Aamp, Angio-associated migratory cell protein, Mus musculus

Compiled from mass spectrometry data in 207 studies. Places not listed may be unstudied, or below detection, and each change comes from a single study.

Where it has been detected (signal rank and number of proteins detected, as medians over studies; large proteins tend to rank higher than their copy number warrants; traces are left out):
N9 microglia — rank 1200 of 6300 (1 study)
NSC-34 cells — rank 1300 of 6300 (1 study)
posterior presomitic mesoderm — rank 1500 of 7400 (1 study)
cortical astrocytes — rank 1400 of 6500 (1 study)
blood progenitor cells — rank 1600 of 8300 (1 study)
anterior presomitic mesoderm — rank 1600 of 7500 (1 study)
ML-1 cells — rank 1500 of 7000 (1 study)
spinal cord neural stem cells — rank 1400 of 5400 (1 study)
IMG microglial cells — rank 1700 of 7700 (2 studies, 1600 to 1900)
retinal progenitor cells — rank 1400 of 4700 (1 study)
somites — rank 1800 of 7500 (1 study)
MH22a cells — rank 1700 of 6300 (1 study)
head — rank 1600 of 5800 (1 study)
primary myoblasts — rank 1700 of 6000 (1 study)
embryo — rank 1900 of 5700 (1 study)
testis — rank 1900 of 5900 (5 studies, 1600 to 2300)
immortalized bone marrow-derived macrophages — rank 1400 of 3200 (2 studies, 1400 to 1500)
Hoxb8 progenitor cells — rank 1800 of 4800 (1 study)
NIH-3T3 cells — rank 1900 of 5400 (2 studies)
striatum — rank 2100 of 6500 (3 studies, 1300 to 4500)
embryonic stem cells — rank 1800 of 5000 (13 studies, middle half 1700 to 2200)
thymus — rank 2400 of 8000 (1 study)
hematopoietic progenitor cells — rank 2200 of 6600 (1 study)
Th2 cells — rank 2300 of 7200 (2 studies, 2000 to 2500)
midbrain — rank 1900 of 5100 (1 study)
activated B cells — rank 2400 of 7800 (2 studies, 2100 to 2700)
NCU10K cells — rank 1700 of 3600 (1 study)
Pfa1 cells — rank 1800 of 4100 (1 study)
Hepa 1-6 cells — rank 2000 of 4500 (1 study)
BV-2 cells — rank 2300 of 6000 (3 studies, 1500 to 3000)
spinal cord stem cell cultures — rank 2100 of 4900 (1 study)
bone marrow-derived macrophages — rank 2400 of 6200 (4 studies, 2200 to 3400)
morula — rank 1800 of 3300 (1 study)
microglia — rank 2500 of 6300 (3 studies, 2100 to 3600)
CGR8 cells — rank 2400 of 6000 (1 study)
CT26 cells — rank 1400 of 2100 (1 study)
cerebellum — rank 2500 of 6300 (2 studies, 1400 to 3600)
preCFU-E bone marrow progenitors — rank 2100 of 4400 (1 study)
AML12 cells — rank 2000 of 3900 (2 studies)
B16 cells — rank 2400 of 5600 (1 study)
peritoneal mast cells — rank 2200 of 4700 (1 study)
neural stem cells — rank 1900 of 3400 (1 study)
CD8+ T cells — rank 2700 of 6800 (7 studies, 1500 to 3700)
pancreatic cancer cells — rank 2700 of 7100 (1 study)
embryonic fibroblasts — rank 2600 of 6500 (9 studies, middle half 2100 to 3100)
splenic red pulp macrophages — rank 2600 of 6400 (1 study)
bEnd.3 cells — rank 2500 of 5600 (1 study)
lymph node T cells — rank 2800 of 7000 (1 study)
Ba/F3 cells — rank 2500 of 5700 (1 study)
bone marrow inflammatory monocytes — rank 2800 of 6700 (1 study)
cultured microglia — rank 2800 of 7000 (1 study)
CD4+ T cells — rank 2900 of 7100 (6 studies, 2300 to 3000)
neural progenitor cells — rank 2700 of 6300 (1 study)
T cells — rank 2700 of 6100 (1 study)
gastruloids — rank 2400 of 5000 (1 study)
fibroblasts — rank 3100 of 7900 (1 study)
C2C12 cells — rank 2700 of 6100 (2 studies, 2000 to 3400)
cerebrospinal fluid — rank 1800 of 2800 (1 study)
small intestine — rank 2500 of 5200 (1 study)
Th17 cells — rank 2800 of 6000 (1 study)
preMegE bone marrow progenitors — rank 2400 of 4200 (1 study)
preosteoclasts — rank 2800 of 5600 (1 study)
B cells — rank 3100 of 7000 (2 studies, 2300 to 3800)
hippocampal neurons — rank 3200 of 7300 (2 studies)
naive CD8+ T cells — rank 2400 of 4300 (1 study)
cytotoxic T cells — rank 3000 of 6600 (3 studies, 2300 to 3100)
kidney tubules — rank 3000 of 6100 (2 studies, 2700 to 3300)
pancreas — rank 3500 of 7900 (1 study)
small intestine epithelium — rank 2700 of 4900 (1 study)
peritoneal exudate cells — rank 2700 of 4700 (1 study)
thoracic aorta — rank 3500 of 7900 (1 study)
podocytes — rank 3400 of 7400 (1 study)
neocortex — rank 2800 of 5100 (1 study)
spermatogonia — rank 2700 of 4600 (1 study)
brain — rank 3300 of 6600 (15 studies, middle half 2600 to 4100)
hepatocytes — rank 3500 of 7700 (2 studies, 2300 to 4800)
hippocampus — rank 3300 of 6700 (7 studies, 1300 to 5200)
liver — rank 3100 of 6000 (23 studies, middle half 2500 to 3800)
AML cells — rank 3000 of 5600 (1 study)
kidney — rank 3500 of 7300 (6 studies, 2000 to 5100)
gonadal adipose tissue — rank 3400 of 6400 (1 study)
LLC cells — rank 3100 of 5500 (1 study)
LM3 cells — rank 3200 of 5800 (1 study)
heart — rank 3100 of 5400 (4 studies, 2900 to 3700)
thalamus — rank 4000 of 8800 (1 study)
lineage-negative bone marrow cells — rank 2700 of 4000 (1 study)
peritoneal macrophages — rank 3600 of 6800 (1 study)
marginal zone B cells — rank 3100 of 4900 (1 study)
splenic marginal zone B cells — rank 3100 of 4900 (1 study)
iKras PDAC cells — rank 3200 of 5100 (1 study)
cortical neurons — rank 3600 of 6500 (2 studies, 3000 to 4200)
primary neurons — rank 4300 of 9200 (1 study)
pluripotent stem cells — rank 3800 of 7000 (1 study)
cancer-associated fibroblasts — rank 3400 of 5500 (1 study)
nucleus pulposus — rank 3000 of 4300 (1 study)
subcutaneous white adipose tissue — rank 3600 of 6100 (1 study)
spleen — rank 4100 of 7900 (4 studies, 2800 to 4500)
prefrontal cortex — rank 3300 of 5100 (3 studies, 2800 to 4300)
lung — rank 4000 of 7100 (6 studies, 3100 to 5300)
cerebral cortex — rank 4100 of 7200 (3 studies, 3300 to 4100)
forebrain — rank 4200 of 7600 (1 study)
liver sinusoidal endothelial cells — rank 3900 of 6500 (1 study)
MIN6 cells — rank 4400 of 8300 (1 study)
hypothalamus — rank 4000 of 6600 (2 studies, 3900 to 4200)
brain endothelial cells — rank 4300 of 7200 (1 study)
astrocytes — rank 4000 of 6200 (1 study)
adipose tissue — rank 4100 of 6500 (1 study)
hepatoma cells — rank 4800 of 8600 (1 study)
embryonic cerebral cortex — rank 4000 of 6200 (2 studies, 3600 to 4500)
gonadal white adipocytes — rank 4500 of 7600 (1 study)
lung fibroblasts — rank 4400 of 7100 (1 study)
bone marrow — rank 4500 of 7600 (2 studies, 4200 to 4900)
blood myeloid cells — rank 4000 of 6000 (1 study)
stomach — rank 4600 of 7700 (3 studies, 3800 to 4600)
intestinal epithelial cells — rank 4500 of 7300 (1 study)
mast cells — rank 4300 of 6600 (1 study)
large intestine — rank 4500 of 7300 (1 study)
intestine — rank 4700 of 7600 (3 studies, 1400 to 4700)
femur — rank 4300 of 6200 (1 study)
kidney glomerulus — rank 5200 of 8800 (1 study)
glomeruli — rank 5800 of 9700 (1 study)

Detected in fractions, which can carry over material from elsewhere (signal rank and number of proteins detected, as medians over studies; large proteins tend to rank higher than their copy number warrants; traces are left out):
mesothelial cells, cytosol — rank 1000 of 4200 (1 study)
stem cells, chromatin — rank 1000 of 4300 (1 study)
hippocampus, cytosol — rank 2000 of 7800 (1 study)
cerebral cortex, cytosol — rank 2100 of 8200 (1 study)

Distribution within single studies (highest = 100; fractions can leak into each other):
small intestine 100, skeletal muscle 77, liver 73, gonadal adipose tissue 70, down to lung 35

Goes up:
LPS + IL-4 stimulation vs naive — primary B cells from mouse lymph nodes, activated in culture — 12-fold (n=3)
activated vs naive — primary B cells from mouse lymph nodes — 5.2-fold (n=3)
LPS and IL-4 (24 h) vs naive — CD19+ B cells sorted from lymph nodes of adult C57BL/6 mice — 3.6-fold (n=3)
anti-CD40 (40 h) vs naive — B cells purified from lymph nodes of adult C57BL/6 mice — 2-fold (n=3)
anti-CD40 + IL-4 (40 h) vs naive — B cells purified from lymph nodes of adult C57BL/6 mice — 2.1-fold (n=3)
anti-IgM (40 h) vs naive — B cells purified from lymph nodes of adult C57BL/6 mice — 2.8-fold (n=3)
anti-IgM + anti-CD40 (40 h) vs naive — B cells purified from lymph nodes of adult C57BL/6 mice — 2.6-fold (n=3); this study has 2 more such comparisons
CD3/CD28 activation for 24 h vs non-stimulated, empty vector — primary CD4+ T cells from mice transduced with an empty vector — 1.7-fold (n=4)
CD3/CD28 activation for 48 h vs non-stimulated, empty vector — primary CD4+ T cells from mice transduced with an empty vector — 1.7-fold (n=4)
CD3/CD28 stimulation for 48 h vs not stimulated, Foxk1 knockout — CD8+ T cells from wild-type mice — 2.4-fold (n=4)
day 3 vs day 0 of reprogramming, wild-type — mouse embryonic fibroblasts and early iPSC colonies during reprogramming with Yamanaka factors — 2.1-fold (n=3)
day 3 vs day 0 of reprogramming, CYLD-deficient — mouse embryonic fibroblasts and early iPSC colonies during reprogramming with Yamanaka factors — 3.2-fold (n=3)
serum/LIF steady state vs 2iL ground state — mouse E14Tg2a embryonic stem cells — 1.7-fold (n=3)
2iL to serum/LIF for 1 day vs 2iL — mouse E14Tg2a embryonic stem cells — 1.8-fold (n=3)
CHIR99021 only (PD0325901 withdrawn) for 1 day vs 2iL — mouse E14Tg2a embryonic stem cells — 1.7-fold (n=3)
48 h vs 0 h — mouse embryonic stem cell-derived gastruloids — 1.6-fold (n=3)
72 h vs 0 h — mouse embryonic stem cell-derived gastruloids — 1.7-fold (n=3)
96 h vs 0 h — mouse embryonic stem cell-derived gastruloids — 1.6-fold (n=3)
120 h vs 0 h — mouse embryonic stem cell-derived gastruloids — 1.5-fold (n=3)
low arginine vs normal arginine medium, both with DMSO — mouse MBEC4 brain microvascular endothelial cells — 2.3-fold (n=3)
low arginine vs normal arginine medium, both with GCN2iB — mouse MBEC4 brain microvascular endothelial cells — 2.4-fold (n=3)
24 h activation with anti-CD3/CD28 vs resting, young mice — naive CD4+ T cells purified from spleens of mice — 3.2-fold (n=3)
Psmb7 knockout vs ROSA control knockout, untreated — RAW264.7-Dox-Cas9 mouse macrophage cells with Cas9 induced by doxycycline — 1.6-fold (n=3)
Psmb7 knockout vs ROSA control knockout, both stimulated with LPS — RAW264.7-Dox-Cas9 mouse macrophage cells with Cas9 induced by doxycycline — 1.7-fold (n=3)
Ube2h conditional knockout (Vav1-Cre) vs wild type — sorted blood reticulocytes of mice — 4.4-fold (n=3)
Maea conditional knockout (Vav1-Cre) vs wild type — sorted blood reticulocytes of mice — 12-fold (n=2)
p300/CBP double knockout (day 5) vs wild type — tibialis anterior skeletal muscle of adult mice — 1.4-fold (n=3)
HDAC1 knockout vs wild type, under classical Th2 polarisation — in vitro polarised CD4+ T cells from spleen and lymph nodes of mice — 1.4-fold (n=4)

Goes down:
trametinib plus nintedanib (3 days) vs untreated — secreted proteins in concentrated culture supernatant of mouse 9091 pancreatic cancer cells — 2-fold (n=3)
trametinib plus nintedanib (7 days) vs untreated — secreted proteins in concentrated culture supernatant of mouse 9091 pancreatic cancer cells — 2-fold (n=3)
TLR9 ligand added vs none, in Rock1 knockout B cells stimulated with anti-IgM and anti-CD40 — splenic CD23+ B cells from mice, purified and stimulated in vitro — 1.3-fold (n=4)
day 4 neutrophils vs day 0 progenitors, control cells — neutrophils differentiated from mouse Hoxb8 cells for 4 days vs mouse Hoxb8 cell-derived progenitors, before differentiation — 4.5-fold (n=3)
4 weeks vs 1 week of age — kidney of C57BL/6J mice — 1.5-fold (n=10)
IgE and IL-4 vs untreated — cultured primary mouse mast cells — 1.7-fold (n=4)
Ndufs4 knockout vs non-targeting control — allograft tumors of mouse melanoma cells grown in C57BL/6 mice — 1.3-fold (n=4)
E15.5 vs E14 — neocortex lysate of CD-1 mice — 1.8-fold (n=3)

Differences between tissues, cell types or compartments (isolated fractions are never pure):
liver vs brain — Mus musculus — 1.5-fold higher (n=2)